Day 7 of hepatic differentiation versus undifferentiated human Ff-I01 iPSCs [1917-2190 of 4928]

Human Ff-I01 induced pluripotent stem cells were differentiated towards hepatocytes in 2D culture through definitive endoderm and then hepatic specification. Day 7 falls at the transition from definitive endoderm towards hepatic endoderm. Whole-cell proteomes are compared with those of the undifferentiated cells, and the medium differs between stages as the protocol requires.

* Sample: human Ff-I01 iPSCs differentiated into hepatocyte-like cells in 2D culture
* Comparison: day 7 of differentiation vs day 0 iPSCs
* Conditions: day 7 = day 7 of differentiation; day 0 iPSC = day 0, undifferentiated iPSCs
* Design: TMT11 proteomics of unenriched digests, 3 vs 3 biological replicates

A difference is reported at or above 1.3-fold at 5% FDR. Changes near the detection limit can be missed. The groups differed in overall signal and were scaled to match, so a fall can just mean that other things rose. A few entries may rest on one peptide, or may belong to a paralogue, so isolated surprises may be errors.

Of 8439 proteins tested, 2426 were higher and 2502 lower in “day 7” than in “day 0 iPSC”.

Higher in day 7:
Gene	Fold change	Replicates agreeing	q
MTDH	2.3-fold	3/3	0.0005
C17orf62	2.3-fold	3/3	0.003
TMEM128	2.3-fold	3/3	0.003
ERGIC1	2.3-fold	3/3	0.001
MIPOL1	2.3-fold	3/3	0.002
TMEM209	2.3-fold	3/3	0.002
ENPP2	2.3-fold	3/3	0.04
LIG4	2.3-fold	3/3	0.004
FLRT2	2.3-fold	3/3	0.003
ACP2	2.3-fold	3/3	0.007
LMAN2L	2.3-fold	3/3	0.002
ATP2B3	2.3-fold	3/3	0.002
PNPLA2	2.3-fold	3/3	0.002
RREB1	2.3-fold	3/3	0.03
ALG9	2.3-fold	3/3	0.002
KDSR	2.3-fold	3/3	0.002
STX4	2.3-fold	3/3	0.0006
ZNF324	2.3-fold	2/2	0.01
ZBTB40	2.3-fold	3/3	0.003
ADAM19	2.3-fold	3/3	0.007
CASKIN2	2.3-fold	3/3	0.001
PDHB	2.3-fold	3/3	0.0006
SIGIRR	2.3-fold	3/3	0.008
SCARB2	2.3-fold	3/3	0.001
SNIP1	2.3-fold	3/3	0.001
PRODH	2.3-fold	3/3	0.002
FAM83B	2.3-fold	3/3	0.002
PLCD3	2.3-fold	3/3	0.003
HSPA13	2.3-fold	3/3	0.0005
GLT8D1	2.3-fold	3/3	0.0009
POC1B-GALNT4	2.3-fold	2/2	0.007
ODR4	2.3-fold	3/3	0.002
RHBDD1	2.3-fold	3/3	0.02
GORASP1	2.3-fold	3/3	0.001
SLC47A1	2.3-fold	3/3	0.006
ALG11	2.3-fold	3/3	0.01
VIL1	2.3-fold	3/3	0.005
UBE2J2	2.3-fold	3/3	0.001
TTC3	2.3-fold	3/3	0.002
SLC35B1	2.3-fold	2/2	0.03
DIDO1	2.3-fold	3/3	0.0009
IFI30	2.3-fold	3/3	0.02
SLC25A42	2.2-fold	3/3	0.01
LMBRD1	2.2-fold	3/3	0.002
DNAJB9	2.2-fold	3/3	0.004
ZDHHC18	2.2-fold	3/3	0.001
BET1	2.2-fold	3/3	0.002
KHDRBS3	2.2-fold	3/3	0.003
F8W181	2.2-fold	3/3	0.006
PDHA1	2.2-fold	3/3	0.001
VPS37B	2.2-fold	3/3	0.002
C16orf58	2.2-fold	3/3	0.004
PCYOX1	2.2-fold	3/3	0.003
AKAP8L	2.2-fold	3/3	0.0005
ERCC6	2.2-fold	3/3	0.003
RGPD8	2.2-fold	3/3	0.003
FDX1	2.2-fold	3/3	0.003
MOSPD2	2.2-fold	3/3	0.001
ECI1	2.2-fold	3/3	0.0008
SNX14	2.2-fold	3/3	0.004
PICALM	2.2-fold	3/3	0.0007
HERPUD2	2.2-fold	3/3	0.001
APMAP	2.2-fold	3/3	0.0009
ATRN	2.2-fold	3/3	0.007
RNF5	2.2-fold	3/3	0.004
RAB33B	2.2-fold	3/3	0.004
RHBDF1	2.2-fold	3/3	0.003
VAMP3	2.2-fold	3/3	0.002
FDX2	2.2-fold	3/3	0.0007
NOP56	2.2-fold	3/3	0.002
CHCHD10	2.2-fold	2/2	0.04
CCDC47	2.2-fold	3/3	0.001
REEP4	2.2-fold	3/3	0.007
TMEM135	2.2-fold	3/3	0.002
LACTB	2.2-fold	3/3	0.0008
LMAN2	2.2-fold	3/3	0.0009
HSDL1	2.2-fold	3/3	0.002
CHST12	2.2-fold	3/3	0.004
ZNF24	2.2-fold	3/3	0.001
SUPT4H1	2.2-fold	3/3	0.05
EMC6	2.2-fold	3/3	0.004
VMA21	2.2-fold	2/2	0.01
TUBB2A	2.2-fold	3/3	0.001
HMGCR	2.2-fold	3/3	0.02
CRTAP	2.2-fold	3/3	0.0007
RAB35	2.2-fold	3/3	0.001
FKRP	2.2-fold	3/3	0.003
PHF2	2.2-fold	3/3	0.03
FAM3A	2.2-fold	3/3	0.003
KAT2A	2.2-fold	3/3	0.002
RHOF	2.2-fold	3/3	0.01
GPX8	2.2-fold	3/3	0.0007
PRKCQ	2.2-fold	3/3	0.001
SELENOM	2.2-fold	3/3	0.003
ZBTB7A	2.2-fold	3/3	0.007
ITGAV	2.2-fold	3/3	0.001
DCAF5	2.2-fold	3/3	0.001
CYP20A1	2.2-fold	3/3	0.0008
ABHD14A	2.2-fold	2/2	0.03
KIF23	2.2-fold	3/3	0.002
ZNF521	2.2-fold	3/3	0.0009
TPBG	2.2-fold	3/3	0.002
TOMM20	2.2-fold	3/3	0.005
STX5	2.2-fold	3/3	0.001
JMJD6	2.2-fold	3/3	0.002
GALNT6	2.2-fold	2/2	0.02
PDIA6	2.2-fold	3/3	0.0005
ESYT2	2.2-fold	3/3	0.0007
FBLN1	2.2-fold	3/3	0.001
ZNF638	2.2-fold	3/3	0.0006
TMEM63B	2.2-fold	3/3	0.003
LMAN1	2.2-fold	3/3	0.003
ME2	2.2-fold	3/3	0.0008
POLDIP3	2.2-fold	3/3	0.001
RAB7A	2.2-fold	3/3	0.001
AGPAT4	2.2-fold	3/3	0.003
DCAKD	2.2-fold	3/3	0.01
ZC3HAV1	2.2-fold	3/3	0.0005
MPPE1	2.2-fold	2/2	0.03
MGAT4B	2.2-fold	3/3	0.003
HMGN1	2.2-fold	3/3	0.006
BAP1	2.2-fold	3/3	0.002
PEX16	2.2-fold	3/3	0.006
COMMD3-BMI1	2.2-fold	3/3	0.001
COBLL1	2.1-fold	3/3	0.005
RAB2A	2.1-fold	3/3	0.0009
DAPK3	2.1-fold	3/3	0.004
PLPP6	2.1-fold	3/3	0.01
RABAC1	2.1-fold	3/3	0.001
GPR107	2.1-fold	3/3	0.001
NOL4L	2.1-fold	3/3	0.002
AADAT	2.1-fold	3/3	0.003
COX6C	2.1-fold	3/3	0.001
ATP6V0D1	2.1-fold	3/3	0.0008
RBM15	2.1-fold	3/3	0.0008
PPP1R9B	2.1-fold	3/3	0.001
FAM98C	2.1-fold	2/2	0.04

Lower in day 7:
Symbol	Fold change	Replicates agreeing	q
CDC16	2.2-fold	3/3	0.0006
EPHA1	2.2-fold	3/3	0.006
PSMD10	2.2-fold	3/3	0.002
NHLRC2	2.2-fold	3/3	0.0006
IMPA1	2.2-fold	3/3	0.0008
PPP1R2	2.2-fold	3/3	0.001
HSBP1	2.2-fold	3/3	0.001
NTPCR	2.2-fold	3/3	0.0009
HAUS1	2.2-fold	3/3	0.002
OGFOD1	2.2-fold	3/3	0.003
IDI1	2.2-fold	3/3	0.002
RAB3GAP2	2.2-fold	3/3	0.0008
MTPN	2.2-fold	3/3	0.002
RPL4	2.2-fold	3/3	0.01
MGMT	2.2-fold	3/3	0.005
DNPEP	2.2-fold	3/3	0.001
CUL1	2.2-fold	3/3	0.001
THOP1	2.2-fold	3/3	0.001
PMM2	2.2-fold	3/3	0.001
PPA1	2.2-fold	3/3	0.0007
SPAST	2.2-fold	3/3	0.005
AKR1B1	2.2-fold	3/3	0.004
PYCR3	2.2-fold	3/3	0.001
TXNDC9	2.2-fold	3/3	0.002
DCAF1	2.2-fold	3/3	0.002
IPO8	2.2-fold	3/3	0.002
CAB39	2.2-fold	3/3	0.001
DENND4C	2.2-fold	3/3	0.0009
GIT1	2.2-fold	3/3	0.0009
RPS6KA1	2.2-fold	3/3	0.002
USP9Y	2.2-fold	2/2	0.01
IMPDH2	2.2-fold	3/3	0.002
CFAP298	2.2-fold	3/3	0.0008
RPS8	2.2-fold	3/3	0.02
LYN	2.2-fold	3/3	0.001
TARBP2	2.2-fold	3/3	0.001
RPL32	2.2-fold	3/3	0.01
MSTO1	2.2-fold	3/3	0.003
ZNRD2	2.2-fold	3/3	0.001
HAUS7	2.2-fold	3/3	0.002
NAT1	2.2-fold	2/2	0.04
DYNC1LI2	2.2-fold	3/3	0.002
LIMK1	2.2-fold	3/3	0.003
UHRF1BP1	2.2-fold	3/3	0.003
SLAIN1	2.2-fold	3/3	0.007
ITPA	2.2-fold	3/3	0.0008
RPS25	2.2-fold	3/3	0.007
YWHAE	2.2-fold	3/3	0.001
SENP8	2.2-fold	3/3	0.009
PDPR	2.2-fold	3/3	0.001
LANCL1	2.2-fold	3/3	0.002
GPD1L	2.2-fold	3/3	0.005
MTFMT	2.2-fold	3/3	0.003
HDDC2	2.2-fold	3/3	0.0008
TTC4	2.1-fold	3/3	0.0007
RAD23B	2.1-fold	3/3	0.003
MYO9B	2.1-fold	3/3	0.0008
FIRRM	2.1-fold	2/2	0.03
DPP3	2.1-fold	3/3	0.002
STAT3	2.1-fold	3/3	0.02
MEX3C	2.1-fold	3/3	0.004
ALDH1A1	2.1-fold	3/3	0.001
HELLS	2.1-fold	3/3	0.002
ANLN	2.1-fold	3/3	0.001
RBCK1	2.1-fold	2/2	0.01
CCDC61	2.1-fold	3/3	0.007
RABL2B	2.1-fold	3/3	0.009
CDV3	2.1-fold	3/3	0.003
PIP4K2A	2.1-fold	3/3	0.002
AGAP1	2.1-fold	3/3	0.005
EPHX2	2.1-fold	3/3	0.006
CYRIB	2.1-fold	3/3	0.0007
QPRT	2.1-fold	3/3	0.02
ANAPC1	2.1-fold	3/3	0.0008
IMPA2	2.1-fold	3/3	0.002
CTU1	2.1-fold	3/3	0.005
THUMPD3	2.1-fold	3/3	0.001
PAIP1	2.1-fold	3/3	0.004
ITFG2	2.1-fold	2/2	0.03
ELP5	2.1-fold	3/3	0.001
PAPOLA	2.1-fold	3/3	0.001
OGDHL	2.1-fold	3/3	0.007
POLD3	2.1-fold	3/3	0.002
MYL6B	2.1-fold	3/3	0.0005
SARM1	2.1-fold	3/3	0.001
AURKB	2.1-fold	3/3	0.004
SHC1	2.1-fold	3/3	0.0006
VPS13C	2.1-fold	3/3	0.001
ALDH9A1	2.1-fold	3/3	0.0006
GCOM2	2.1-fold	3/3	0.001
WDR77	2.1-fold	3/3	0.0007
EIF2AK2	2.1-fold	3/3	0.0009
NEK9	2.1-fold	3/3	0.001
FEZ2	2.1-fold	3/3	0.003
UBE2K	2.1-fold	3/3	0.0005
RPS3A	2.1-fold	3/3	0.009
NDRG3	2.1-fold	3/3	0.0008
TBC1D17	2.1-fold	3/3	0.001
UNC13B	2.1-fold	3/3	0.006
STEAP2	2.1-fold	3/3	0.009
NSFL1C	2.1-fold	3/3	0.001
ERBB2	2.1-fold	3/3	0.001
SLC25A12	2.1-fold	3/3	0.003
CINP	2.1-fold	3/3	0.003
RPL34	2.1-fold	3/3	0.02
GLRX3	2.1-fold	3/3	0.0007
NSUN6	2.1-fold	3/3	0.002
RNASEH2B	2.1-fold	3/3	0.004
PANK2	2.1-fold	3/3	0.001
SKP2	2.1-fold	3/3	0.005
DDB1	2.1-fold	3/3	0.0007
IFT74	2.1-fold	3/3	0.008
ECI2	2.1-fold	3/3	0.0007
PPP1R12B	2.1-fold	3/3	0.02
ABL2	2.1-fold	3/3	0.004
PARVB	2.1-fold	3/3	0.002
NCAPH2	2.1-fold	3/3	0.003
MAP7	2.1-fold	3/3	0.001
WDFY2	2.1-fold	3/3	0.002
UQCR11	2.1-fold	3/3	0.003
PTPN11	2.1-fold	3/3	0.0007
MYH14	2.1-fold	3/3	0.0009
ITGA2	2.1-fold	3/3	0.004
KATNB1	2.1-fold	3/3	0.004
UBR5	2.1-fold	3/3	0.0008
TPP2	2.1-fold	3/3	0.0007
ALDH7A1	2.1-fold	3/3	0.002
BROX	2.1-fold	3/3	0.005
TSC22D1	2.1-fold	3/3	0.002
CLTCL1	2.1-fold	3/3	0.006
CRBN	2.1-fold	3/3	0.02
MAPK1	2.1-fold	3/3	0.0006
LIMK2	2.1-fold	3/3	0.004
TSNAX	2.1-fold	3/3	0.0009
NET1	2.1-fold	2/2	0.03
CDC26	2.1-fold	3/3	0.003
AP3B1	2.1-fold	3/3	0.0006